**SLC2A10 – Solute carrier family 2, facilitated glucose transporter member 10, Homo sapiens**

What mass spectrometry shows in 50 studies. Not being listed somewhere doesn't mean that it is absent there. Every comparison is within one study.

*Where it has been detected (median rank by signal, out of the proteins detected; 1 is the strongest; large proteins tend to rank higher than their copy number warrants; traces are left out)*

pancreatic cancer cells: #250 of 6300 (1 study)
colorectal tumor: #3100 of 10000 (1 study)
IMR-90 cells: #2700 of 7500 (1 study)
articular chondrocytes: #2700 of 7200 (1 study)
prostate cancer cells: #3500 of 9600 (1 study)
dermal fibroblasts: #2800 of 5800 (6 studies, 1900 to 3500)
granulosa cells: #2900 of 5700 (1 study)
iPSC-derived cardiomyocytes: #4100 of 11000 (1 study)
induced hepatocytes: #3000 of 5900 (1 study)
MCF7 and T47D cells: #4000 of 7400 (1 study)
mesenchymal stem cells: #3800 of 6800 (1 study)
MRC-5 cells: #3600 of 5900 (1 study)
LGG275 astrocytoma cells: #3500 of 5300 (1 study)
glioblastoma: #4400 of 8300 (2 studies, 3700 to 5200)
melanoma cells: #4200 of 7400 (1 study)
valve interstitial cells: #4600 of 7600 (1 study)
MRC-5 cells (Homo sapiens with Simian adenovirus Y25 with Severe acute respiratory syndrome coronavirus 2): #4100 of 5900 (1 study)
foreskin fibroblasts: #4500 of 7200 (1 study)
fibroblasts (Homo sapiens with Murine respirovirus): #4700 of 7300 (1 study)
fibroblasts: #4700 of 7300 (1 study)
HepG2 cells: #5200 of 8900 (2 studies, 4900 to 5600)
MCF7 cells: #5100 of 8000 (2 studies, 4600 to 5600)
HUVEC: #5400 of 8900 (2 studies, 5300 to 5600)
blood outgrowth endothelial cells: #5700 of 8300 (1 study)

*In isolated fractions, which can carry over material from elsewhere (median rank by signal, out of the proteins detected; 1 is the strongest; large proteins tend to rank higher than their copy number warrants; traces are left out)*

IMR-90 cells, soluble fraction: #1600 of 7100 (1 study)
IMR-90 cells, insoluble fraction: #2000 of 7300 (1 study)

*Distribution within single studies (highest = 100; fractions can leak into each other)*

HCC1569 cells 100, MCF7 cells 34, LCC2 cells 28, SK-BR-3 cells 20, down to HCC1187 cells 11
HCC1419 cells 100, MCF7 cells 18, MDA-MB-157 cells 18, BT-20 cells 12, down to SUM149PT cells 7
SUM185PE cells 100, MDA-MB-453 cells 70, HCC1937 cells 28, HCC2157 cells 25, down to BT-549 cells 12

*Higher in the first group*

term vs second trimester gestation, in extracellular vesicles isolated from human amniotic fluid: 4.3x (n=6)
triple-negative breast tumor vs matched adjacent non-tumor tissue, in surgically resected breast tissue from patients with triple-negative breast cancer: 2.3x (n=9)
conversion into adipocyte-like cells vs non-converted fibroblasts, in normal human dermal fibroblasts cultured in vitro: 2.2x (n=6)
gefitinib-resistant HCC827/GR vs parental HCC827, in human HCC827 lung adenocarcinoma cells: quantified only in GR resistant (n=3)
chronic heat stress 39 °C for 4 days vs 37 °C, Hsp90α knockout, in human HEK293T cells: 2.4x (n=3)
chronic heat stress 39 °C for 4 days vs 37 °C, Hsp90β knockout, in human HEK293T cells: 2.6x (n=3)
vaccinia virus infection (18 h) vs mock, in human HFFF-TERT fibroblasts, cell-surface glycoprotein enrichment: 2x (n=2)
10 mM FAC vs untreated, in human Huh7 hepatoma cells: 1.7x (n=4)
induced hepatocytes vs iPSCs, both control, in induced hepatocytes differentiated from human iPSCs in culture vs human induced pluripotent stem cells: quantified only in iHep control (n=5)
day 17 of differentiation vs day 0, in human induced pluripotent stem cells differentiated into keratinocytes in culture: 2.4x (n=5)
day 13 of differentiation vs day 0 iPSCs, in human Ff-I01 iPSCs differentiated into hepatocyte-like cells in 2D culture: 6.5x (n=3)
day 17 of differentiation vs day 0 iPSCs, in human Ff-I01 iPSCs differentiated into hepatocyte-like cells in 2D culture: 7x (n=2)
long-term estrogen-deprived (LTED) cells in their own estrogen-free medium vs parental cells in normal medium, in human MCF7 breast cancer cells: 1.9x (n=3)
long-term estrogen deprivation vs parental regular medium, in human MCF7 breast cancer cells: 1.8x (n=3)
PC3 prostate cancer cells vs benign RWPE-1 cells, both in MEM, in human PC3 prostate cancer cells vs human RWPE-1 benign prostate epithelial cells: quantified only in PC3 (n=3)
10 µM TCBPA vs DMSO (8 days), in in vitro differentiated human SGBS adipocytes: 1.8x (n=4)

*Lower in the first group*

adrenocortical tumour vs normal adrenal tissue, in adrenal gland tissue from children: 1.5x (n=32)
rosiglitazone vs solvent control, in adipocytes differentiated in culture from stromal vascular fraction cells of human subcutaneous adipose tissue: 2.4x (n=7)
FOXRED1 knockout vs wild type, in human HEK293T cells: 2.1x (n=3)
NDUFA8 knockout vs wild type, in human HEK293T cells: 2x (n=3)
NDUFS2 knockout vs wild type, in human HEK293T cells: 2.7x (n=3)
ATP5PD knockout vs wild type, in human HEK293T cells: 2.3x (n=3)
Inflachromene (5 days) vs untreated, in proliferative early-passage human IMR90 lung fibroblasts: 1.7x (n=3)
hydrogen peroxide (2 h, lysed 24 h later) vs untreated, in proliferative early-passage human IMR90 lung fibroblasts: 1.5x (n=3)
iPSC 201B7 vs parental dermal fibroblasts, in human induced pluripotent stem cells 201B7 vs human dermal fibroblasts HDF1388 in culture: 4.4x (n=3)
day 3 of neuronal differentiation vs undifferentiated iPSCs, in human KOLF2.1J iPSCs differentiated into neurons in culture: 2.5x (n=5)
day 4 of differentiation vs day 0 iPSCs, in human Ff-I01 iPSCs differentiated into hepatocyte-like cells in 2D culture: 2.2x (n=2)
large cell neuroendocrine carcinoma vs adenocarcinoma, in early-stage non-small cell lung cancer tumours: 1.3x (n=10)
tamoxifen-resistant (TAMR) vs parental, both serum-starved and unstimulated, in human MCF7 breast cancer cells: 2.4x (n=3)
sotorasib (5 days) vs DMSO, in human pancreatic ductal adenocarcinoma cells: 6.8x (n=3)
JWJ-01-306 (5 days) vs DMSO, in human pancreatic ductal adenocarcinoma cells: 4x (n=3)

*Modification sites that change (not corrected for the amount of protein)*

S520 phosphorylation (O95528): DYRK1A(WT)-SFB overexpression vs parental, in human RPE-1 retinal pigment epithelial cells: 2.4x higher (n=4)
S520 phosphorylation (O95528): kinase-dead DYRK1A(K188R)-SFB vs wild-type DYRK1A-SFB overexpression, in human RPE-1 retinal pigment epithelial cells: 2x lower (n=4)
S527 phosphorylation (O95528): 10% serum (10 min) vs untreated, in human cardiac myocytes (HCM) in culture: 2.1x higher (n=4)
S527 phosphorylation (O95528): DYRK1A(WT)-SFB overexpression vs parental, in human RPE-1 retinal pigment epithelial cells: 2x higher (n=4)
S527 phosphorylation (O95528): kinase-dead DYRK1A(K188R)-SFB vs wild-type DYRK1A-SFB overexpression, in human RPE-1 retinal pigment epithelial cells: 2.2x lower (n=4)